== Plasma TCA cycle metabolites in fructose-fed rats with and without gut microbiota depletion ==

Rats were fed a high-fructose diet for three weeks. One set also received bacitracin and streptomycin in drinking water during the last 10 days to deplete the gut microbiota. Plasma taken by cardiac puncture was analysed by targeted GC-MS for lactate, TCA cycle intermediates, glutamate and aspartate.

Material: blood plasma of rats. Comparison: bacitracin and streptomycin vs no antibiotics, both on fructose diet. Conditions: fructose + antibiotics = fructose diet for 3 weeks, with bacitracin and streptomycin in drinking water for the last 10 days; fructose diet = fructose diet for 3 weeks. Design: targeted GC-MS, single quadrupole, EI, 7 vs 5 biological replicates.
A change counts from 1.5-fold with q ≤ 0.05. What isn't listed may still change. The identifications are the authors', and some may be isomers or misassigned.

Of 12 compounds tested, none was higher and 3 lower in “fructose + antibiotics” than in “fructose diet”.

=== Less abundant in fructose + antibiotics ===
Malic acid; 1.6x, 7/7 agree, q=0.04
Succinic acid; 1.6x, 7/7 agree, q=0.04
Fumaric acid; 1.6x, 7/7 agree, q=0.04

The three lower analytes, succinate, fumarate and malate, are consecutive steps of the TCA cycle. Succinate in particular is a known product of gut bacterial fermentation that reaches the circulation.